# Macaca fascicularis HTRA2 (PDZ domain-containing protein) [A0A2K5V9C7]

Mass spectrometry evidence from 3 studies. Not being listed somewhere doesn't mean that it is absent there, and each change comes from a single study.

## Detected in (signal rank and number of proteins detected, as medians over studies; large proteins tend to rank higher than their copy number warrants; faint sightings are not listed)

* sperm	#800 of 1500 (1 study)
* liver	#1900 of 4300 (1 study)

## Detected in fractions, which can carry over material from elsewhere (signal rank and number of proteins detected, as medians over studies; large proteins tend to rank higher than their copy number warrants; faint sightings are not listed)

* cerebral cortex, synaptosomes	#1100 of 7900 (1 study)